## Daphnia magna APZ42_034375, 26S Protease regulatory subunit 10B

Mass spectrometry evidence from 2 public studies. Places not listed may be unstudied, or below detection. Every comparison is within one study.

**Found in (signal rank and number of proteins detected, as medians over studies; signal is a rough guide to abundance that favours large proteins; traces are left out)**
gut	rank 880 of 5000 (1 study)
whole organism	rank 670 of 2300 (1 study)
whole body	rank 1200 of 4400 (1 study)